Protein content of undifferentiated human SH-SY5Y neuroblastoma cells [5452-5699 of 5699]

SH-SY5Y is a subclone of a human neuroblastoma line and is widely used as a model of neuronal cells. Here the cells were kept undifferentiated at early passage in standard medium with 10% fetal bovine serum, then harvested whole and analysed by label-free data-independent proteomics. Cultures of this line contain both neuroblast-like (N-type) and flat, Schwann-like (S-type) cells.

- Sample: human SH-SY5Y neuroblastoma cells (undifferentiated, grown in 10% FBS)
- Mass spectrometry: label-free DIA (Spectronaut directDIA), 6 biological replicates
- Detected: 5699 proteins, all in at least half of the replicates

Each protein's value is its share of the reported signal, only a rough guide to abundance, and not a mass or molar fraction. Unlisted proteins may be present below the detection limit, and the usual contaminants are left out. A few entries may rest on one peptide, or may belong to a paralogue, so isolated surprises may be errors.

- FAM234B (Protein FAM234B)  2.8 ppm
- XKR7 (XK-related protein 7)  2.7 ppm
- CHST12 (Carbohydrate sulfotransferase 12)  2.7 ppm
- WWP2 (NEDD4-like E3 ubiquitin-protein ligase WWP2)  2.7 ppm
- ARMCX2 (Armadillo repeat-containing X-linked protein 2)  2.7 ppm
- TTC13 (Tetratricopeptide repeat protein 13)  2.7 ppm
- SLC27A3 (Long-chain fatty acid transport protein 3)  2.7 ppm
- VKORC1L1 (Vitamin-K-epoxide reductase (warfarin-sensitive))  2.7 ppm
- ARMT1 (Damage-control phosphatase ARMT1)  2.7 ppm
- WFS1 (Wolframin)  2.7 ppm
- LRCH4 (Leucine-rich repeat and calponin homology domain-containing protein 4)  2.7 ppm
- MYADM (Myeloid-associated differentiation marker)  2.7 ppm
- RMDN2 (Regulator of microtubule dynamics protein 2)  2.7 ppm
- XYLT1 (Xylosyltransferase 1)  2.7 ppm
- ING1 (Inhibitor of growth protein 1)  2.7 ppm
- MGAT5 (Alpha-1,6-mannosylglycoprotein 6-beta-N-acetylglucosaminyltransferase A)  2.7 ppm
- CDKN1B (Cyclin-dependent kinase inhibitor 1B)  2.7 ppm
- EPB41L2 (Band 4.1-like protein 2)  2.7 ppm
- SYN2 (Synapsin-2)  2.6 ppm
- SCG5 (Neuroendocrine protein 7B2)  2.6 ppm
- DKK3 (Dickkopf-related protein 3)  2.6 ppm
- KRR1 (KRR1 small subunit processome component homolog)  2.6 ppm
- REL (Proto-oncogene c-Rel)  2.6 ppm
- CYP26B1 (Cytochrome P450 26B1)  2.6 ppm
- YJU2 (Splicing factor YJU2)  2.6 ppm
- ST8SIA3 (Alpha-N-acetylneuraminate alpha-2,8-sialyltransferase ST8SIA3)  2.6 ppm
- PIK3R1 (Phosphatidylinositol 3-kinase regulatory subunit alpha)  2.6 ppm
- CACNB2 (Voltage-dependent L-type calcium channel subunit beta-2)  2.6 ppm
- MASTL (Serine/threonine-protein kinase greatwall)  2.6 ppm
- ZZEF1 (Zinc finger ZZ-type and EF-hand domain-containing protein 1)  2.5 ppm
- SYF2 (Pre-mRNA-splicing factor SYF2)  2.5 ppm
- NDUFB6 (NADH dehydrogenase [ubiquinone] 1 beta subcomplex subunit 6)  2.5 ppm
- CREBBP (CREB-binding protein)  2.5 ppm
- SERAC1 (Protein SERAC1)  2.5 ppm
- DHRS7B (Dehydrogenase/reductase SDR family member 7B)  2.5 ppm
- NEBL (Nebulette)  2.5 ppm
- PYGL (Glycogen phosphorylase, liver form)  2.5 ppm
- PPP1R21 (Protein phosphatase 1 regulatory subunit 21)  2.5 ppm
- INIP (SOSS complex subunit C)  2.5 ppm
- LGALS3 (Galectin-3)  2.5 ppm
- EMC6 (ER membrane protein complex subunit 6)  2.5 ppm
- NOS1 (Nitric oxide synthase 1)  2.5 ppm
- PBXIP1 (Pre-B-cell leukemia transcription factor-interacting protein 1)  2.4 ppm
- XPR1 (Solute carrier family 53 member 1)  2.4 ppm
- CALCB (Calcitonin gene-related peptide 2)  2.4 ppm
- SEC61G (Protein transport protein Sec61 subunit gamma)  2.4 ppm
- MAP6 (Microtubule-associated protein 6)  2.4 ppm
- SH2B1 (SH2B adapter protein 1)  2.4 ppm
- SNX24 (Sorting nexin-24)  2.4 ppm
- ANKRD13D/ANKRD13A (Ankyrin repeat domain-containing protein 13D)  2.4 ppm
- CYP20A1 (Cytochrome P450 20A1)  2.4 ppm
- QSOX1 (Sulfhydryl oxidase 1)  2.4 ppm
- MCL1 (Induced myeloid leukemia cell differentiation protein Mcl-1)  2.4 ppm
- CASP2 (Caspase-2)  2.4 ppm
- ASB3 (Ankyrin repeat and SOCS box protein 3)  2.4 ppm
- DTNA (Dystrobrevin alpha)  2.4 ppm
- ZMAT2 (Zinc finger matrin-type protein 2)  2.4 ppm
- DPP6 (A-type potassium channel modulatory protein DPP6)  2.3 ppm
- GDPGP1 (GDP-D-glucose phosphorylase 1)  2.3 ppm
- GGT7 (Glutathione hydrolase 7)  2.3 ppm
- KIF3B (Kinesin-like protein KIF3B)  2.3 ppm
- SMARCD3 (SWI/SNF-related matrix-associated actin-dependent regulator of chromatin subfamily D member 3)  2.3 ppm
- STIM1 (Stromal interaction molecule 1)  2.3 ppm
- RFC1 (Replication factor C subunit 1)  2.3 ppm
- CEP78 (Centrosomal protein of 78 kDa)  2.3 ppm
- CCDC82 (Coiled-coil domain-containing protein 82)  2.3 ppm
- H2BC3 (Histone H2B type 1-B)  2.3 ppm
- ZBED1 (E3 SUMO-protein ligase ZBED1)  2.2 ppm
- TNRC6B (Trinucleotide repeat-containing gene 6B protein)  2.2 ppm
- CSNK1G1 (Casein kinase I isoform gamma-1)  2.2 ppm
- FAM114A1 (Protein NOXP20)  2.2 ppm
- SPRYD7 (SPRY domain-containing protein 7)  2.2 ppm
- TMEM65 (Transmembrane protein 65)  2.2 ppm
- B4GALT7 (Beta-1,4-galactosyltransferase 7)  2.2 ppm
- SIRT6 (NAD-dependent protein deacylase sirtuin-6)  2.2 ppm
- BLTP3A (Bridge-like lipid transfer protein family member 3A)  2.2 ppm
- MPV17 (Mitochondrial inner membrane protein Mpv17)  2.2 ppm
- GALNT6 (Polypeptide N-acetylgalactosaminyltransferase 6)  2.2 ppm
- RAB3B (Ras-related protein Rab-3B)  2.2 ppm
- RGL2 (Ral guanine nucleotide dissociation stimulator-like 2)  2.2 ppm
- SLC17A5 (Sialin)  2.2 ppm
- CADM2 (Cell adhesion molecule 2)  2.1 ppm
- FBXL20 (F-box/LRR-repeat protein 20)  2.1 ppm
- SURF2 (Surfeit locus protein 2)  2.1 ppm
- WDCP (WD repeat and coiled-coil-containing protein)  2.1 ppm
- CEND1 (Cell cycle exit and neuronal differentiation protein 1)  2.1 ppm
- CLPTM1L (Lipid scramblase CLPTM1L)  2.1 ppm
- DENND4C (DENN domain-containing protein 4C)  2.1 ppm
- CDS2 (Phosphatidate cytidylyltransferase 2)  2.1 ppm
- CELSR2 (Cadherin EGF LAG seven-pass G-type receptor 2)  2 ppm
- AQP1 (Aquaporin-1)  2 ppm
- RUFY2 (RUN and FYVE domain-containing protein 2)  2 ppm
- PIGK (GPI-anchor transamidase)  2 ppm
- SEC11C (Signal peptidase complex catalytic subunit SEC11C)  2 ppm
- ZNF682/ZNF429 (Zinc finger protein 682)  2 ppm
- RAP1GAP (Rap1 GTPase-activating protein 1)  2 ppm
- RAD51 (DNA repair protein RAD51 homolog 1)  2 ppm
- CPA4 (Carboxypeptidase A4)  2 ppm
- KALRN (Kalirin)  2 ppm
- PARS2 (Probable proline--tRNA ligase, mitochondrial)  1.9 ppm
- DDB2 (DNA damage-binding protein 2)  1.9 ppm
- CPEB4 (Cytoplasmic polyadenylation element-binding protein 4)  1.9 ppm
- PACS2 (Phosphofurin acidic cluster sorting protein 2)  1.9 ppm
- RFT1 (Man(5)GlcNAc(2)-PP-dolichol translocation protein RFT1)  1.9 ppm
- CNST (Consortin)  1.9 ppm
- RELCH (RAB11-binding protein RELCH)  1.9 ppm
- MPHOSPH8 (M-phase phosphoprotein 8)  1.9 ppm
- ZFAND2B (AN1-type zinc finger protein 2B)  1.9 ppm
- ZNF22 (Zinc finger protein 22)  1.9 ppm
- SMIM7 (Small integral membrane protein 7)  1.9 ppm
- ITGB5 (Integrin beta-5)  1.8 ppm
- GDPD1 (Lysophospholipase D GDPD1)  1.8 ppm
- ADAM9 (Disintegrin and metalloproteinase domain-containing protein 9)  1.8 ppm
- SIGMAR1 (Sigma non-opioid intracellular receptor 1)  1.8 ppm
- FCGRT (IgG receptor FcRn large subunit p51)  1.8 ppm
- TRAPPC6A (Trafficking protein particle complex subunit 6A)  1.8 ppm
- SOAT1 (Sterol O-acyltransferase 1)  1.8 ppm
- GHDC (GH3 domain-containing protein)  1.8 ppm
- VPS37A (Vacuolar protein sorting-associated protein 37A)  1.8 ppm
- ADAMTS1 (A disintegrin and metalloproteinase with thrombospondin motifs 1)  1.8 ppm
- OSBPL3 (Oxysterol-binding protein-related protein 3)  1.8 ppm
- SYNJ1 (Synaptojanin-1)  1.7 ppm
- TBC1D22A (TBC1 domain family member 22A)  1.7 ppm
- ICMT (Protein-S-isoprenylcysteine O-methyltransferase)  1.7 ppm
- EIF4ENIF1 (Eukaryotic translation initiation factor 4E transporter)  1.7 ppm
- UQCR11 (Cytochrome b-c1 complex subunit 10)  1.7 ppm
- PIK3R2 (Phosphatidylinositol 3-kinase regulatory subunit beta)  1.7 ppm
- RUNDC3B (RUN domain-containing protein 3B)  1.7 ppm
- NR2F1 (COUP transcription factor 1)  1.7 ppm
- PHF12 (PHD finger protein 12)  1.6 ppm
- TMEM87B (Transmembrane protein 87B)  1.6 ppm
- PIGO (GPI ethanolamine phosphate transferase 3, catalytic subunit)  1.6 ppm
- IMPACT (Protein IMPACT)  1.6 ppm
- BICD1 (Protein bicaudal D homolog 1)  1.6 ppm
- PTDSS1 (Phosphatidylserine synthase 1)  1.6 ppm
- TOR2A (Torsin-2A)  1.6 ppm
- NOA1 (Nitric oxide-associated protein 1)  1.6 ppm
- BCAP29 (B-cell receptor-associated protein 29)  1.5 ppm
- ALKBH4 (Alpha-ketoglutarate-dependent dioxygenase alkB homolog 4)  1.5 ppm
- GATM (Glycine amidinotransferase, mitochondrial)  1.5 ppm
- SNX19 (Sorting nexin-19)  1.5 ppm
- CFAP36 (Cilia- and flagella-associated protein 36)  1.4 ppm
- ZNF516 (Zinc finger protein 516)  1.4 ppm
- FAM118B (Protein FAM118B)  1.4 ppm
- AK6 (Adenylate kinase isoenzyme 6)  1.4 ppm
- DYNLT3 (Dynein light chain Tctex-type 3)  1.4 ppm
- ABCB11 (Bile salt export pump)  1.4 ppm
- KDELR1 (ER lumen protein-retaining receptor 1)  1.4 ppm
- MBOAT2 (Membrane-bound glycerophospholipid O-acyltransferase 2)  1.4 ppm
- SHARPIN (Sharpin)  1.4 ppm
- MMP24OS (Protein MMP24OS)  1.4 ppm
- MANBAL (Protein MANBAL)  1.3 ppm
- GATAD1 (GATA zinc finger domain-containing protein 1)  1.3 ppm
- CISD3 (CDGSH iron-sulfur domain-containing protein 3, mitochondrial)  1.3 ppm
- SQLE (Squalene monooxygenase)  1.3 ppm
- ANAPC13 (Anaphase-promoting complex subunit 13)  1.2 ppm
- SMIM12 (Small integral membrane protein 12)  1.2 ppm
- MT-ND4 (NADH-ubiquinone oxidoreductase chain 4)  1.2 ppm
- DLGAP5 (Disks large-associated protein 5)  1.2 ppm
- CAND2 (Cullin-associated NEDD8-dissociated protein 2)  1.2 ppm
- CD99L2 (CD99 antigen-like protein 2)  1.2 ppm
- DNAJC5 (DnaJ homolog subfamily C member 5)  1.2 ppm
- RCOR2 (REST corepressor 2)  1.2 ppm
- ADNP2 (Activity-dependent neuroprotector homeobox protein 2)  1.2 ppm
- GXYLT1 (Glucoside xylosyltransferase 1)  1.2 ppm
- SLC25A19 (Mitochondrial thiamine pyrophosphate carrier)  1.2 ppm
- SLC25A17 (Peroxisomal membrane protein PMP34)  1.1 ppm
- DGLUCY (D-glutamate cyclase, mitochondrial)  1.1 ppm
- PNPLA4 (Patatin-like phospholipase domain-containing protein 4)  1.1 ppm
- CRELD1 (Protein disulfide-isomerase)  1.1 ppm
- SLC4A8 (Electroneutral sodium bicarbonate exchanger 1)  1.1 ppm
- BAIAP2L1 (BAR/IMD domain-containing adapter protein 2-like 1)  1.1 ppm
- ERCC4 (DNA repair endonuclease XPF)  1.1 ppm
- PAN2 (PAN2-PAN3 deadenylation complex catalytic subunit PAN2)  1.1 ppm
- GPX3 (Glutathione peroxidase 3)  1.1 ppm
- RAB12 (Ras-related protein Rab-12)  1.1 ppm
- SPOCK1 (Testican-1)  1 ppm
- KIN (DNA/RNA-binding protein KIN17)  1 ppm
- LACTB (Serine beta-lactamase-like protein LACTB, mitochondrial)  1 ppm
- CTCF (Transcriptional repressor CTCF)  0.99 ppm
- PPM1L (Protein phosphatase 1L)  0.97 ppm
- IGF2 (Insulin-like growth factor 2)  0.95 ppm
- LETMD1 (LETM1 domain-containing protein 1)  0.95 ppm
- RBPMS (RNA-binding protein with multiple splicing)  0.94 ppm
- CAV1 (Caveolin-1)  0.92 ppm
- TEX2 (Testis-expressed protein 2)  0.91 ppm
- JUND (Transcription factor JunD)  0.89 ppm
- ZNF281 (Zinc finger protein 281)  0.89 ppm
- SMPD4 (Sphingomyelin phosphodiesterase 4)  0.89 ppm
- SIPA1L3 (Signal-induced proliferation-associated 1-like protein 3)  0.89 ppm
- UCK1 (Uridine-cytidine kinase 1)  0.86 ppm
- MT-CO3 (Cytochrome c oxidase subunit 3)  0.86 ppm
- CMTM6 (CKLF-like MARVEL transmembrane domain-containing protein 6)  0.83 ppm
- SHFL (Shiftless antiviral inhibitor of ribosomal frameshifting protein)  0.82 ppm
- ENDOD1 (Endonuclease domain-containing 1 protein)  0.82 ppm
- NGLY1 (Peptide-N(4)-(N-acetyl-beta-glucosaminyl)asparagine amidase)  0.81 ppm
- AP4B1 (AP-4 complex subunit beta-1)  0.79 ppm
- SCAP (Sterol regulatory element-binding protein cleavage-activating protein)  0.79 ppm
- WRN (Bifunctional 3'-5' exonuclease/ATP-dependent helicase WRN)  0.78 ppm
- YBX2 (Y-box-binding protein 2)  0.78 ppm
- ALG11 (GDP-Man:Man(3)GlcNAc(2)-PP-Dol alpha-1,2-mannosyltransferase)  0.78 ppm
- MSMO1 (Methylsterol monooxygenase 1)  0.76 ppm
- MICU2 (Calcium uptake protein 2, mitochondrial)  0.75 ppm
- SYT7 (Synaptotagmin-7)  0.74 ppm
- ARFRP1 (ADP-ribosylation factor-related protein 1)  0.74 ppm
- HMGN2 (Non-histone chromosomal protein HMG-17)  0.73 ppm
- RETREG2 (Reticulophagy regulator 2)  0.72 ppm
- EML5 (Echinoderm microtubule-associated protein-like 5)  0.7 ppm
- ABCB8 (Mitochondrial potassium channel ATP-binding subunit)  0.68 ppm
- GSTCD (Glutathione S-transferase C-terminal domain-containing protein)  0.68 ppm
- TAB2 (TGF-beta-activated kinase 1 and MAP3K7-binding protein 2)  0.68 ppm
- LRRC14 (Leucine-rich repeat-containing protein 14)  0.66 ppm
- KRTCAP2 (Dolichyl-diphosphooligosaccharide--protein glycosyltransferase subunit KCP2)  0.64 ppm
- CNNM2 (Metal transporter CNNM2)  0.64 ppm
- COX15 (Heme A synthase COX15)  0.62 ppm
- CEP112 (Centrosomal protein of 112 kDa)  0.61 ppm
- BAZ2A (Bromodomain adjacent to zinc finger domain protein 2A)  0.61 ppm
- FOXC1 (Forkhead box protein C1)  0.6 ppm
- LGALS7 (Galectin-7)  0.6 ppm
- ARMCX1 (Armadillo repeat-containing X-linked protein 1)  0.59 ppm
- GON4L/YY1AP1 (GON-4-like protein)  0.57 ppm
- ABRACL (Costars family protein ABRACL)  0.57 ppm
- MPC2 (Mitochondrial pyruvate carrier 2)  0.57 ppm
- ARHGAP21 (Rho GTPase-activating protein 21)  0.55 ppm
- MRPL52 (Large ribosomal subunit protein mL52)  0.51 ppm
- SPG7 (Paraplegin)  0.5 ppm
- TMEM120A (Transmembrane protein 120A)  0.48 ppm
- PEX3 (Peroxisomal biogenesis factor 3)  0.46 ppm
- GUCY1B1 (Guanylate cyclase soluble subunit beta-1)  0.45 ppm
- HACD2 (Very-long-chain (3R)-3-hydroxyacyl-CoA dehydratase 2)  0.43 ppm
- TMEM132A (Transmembrane protein 132A)  0.42 ppm
- ECD (Protein ecdysoneless homolog)  0.42 ppm
- POC5 (Centrosomal protein POC5)  0.38 ppm
- INPP1 (Inositol polyphosphate 1-phosphatase)  0.32 ppm
- ITGA4 (Integrin alpha-4)  0.31 ppm
- NPDC1 (Neural proliferation differentiation and control protein 1)  0.3 ppm
- LSM5 (U6 snRNA-associated Sm-like protein LSm5)  0.29 ppm
- BAG1 (BAG family molecular chaperone regulator 1)  0.26 ppm
- MON1B (Vacuolar fusion protein MON1 homolog B)  0.25 ppm
- FIRRM (FIGNL1-interacting regulator of recombination and mitosis)  0.24 ppm
- MEGF8 (Multiple epidermal growth factor-like domains protein 8)  0.22 ppm
- BET1 (BET1 homolog)  0.22 ppm
- KCTD7 (BTB/POZ domain-containing protein KCTD7)  0.15 ppm
- MFSD10 (Major facilitator superfamily domain-containing protein 10)  0.11 ppm
- FDX2 (Ferredoxin-2, mitochondrial)  0.087 ppm
- DNAAF2 (Protein kintoun)  0.069 ppm
- KRT8 (Keratin, type II cytoskeletal 8)  0.045 ppm
- HPDL (4-hydroxyphenylpyruvate dioxygenase-like protein)  0.0028 ppm